**Bacillus subtilis yopR SPbeta prophage-derived uncharacterized protein YopR**

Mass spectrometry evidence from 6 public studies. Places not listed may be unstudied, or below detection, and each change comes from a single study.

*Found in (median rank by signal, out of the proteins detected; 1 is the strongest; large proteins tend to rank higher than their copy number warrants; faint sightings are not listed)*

pellicle biofilm; #930 of 2500 (1 study)
cultured cells; #820 of 1800 (4 studies, 690 to 1200)
spores and germinating cells; #780 of 1500 (1 study)

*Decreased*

20 h vs 8 h of biofilm growth, in pellicle biofilm of Bacillus subtilis NCIB 3610: 1.5× (n=3)
32 h vs 8 h of biofilm growth, in pellicle biofilm of Bacillus subtilis NCIB 3610: 1.7× (n=3)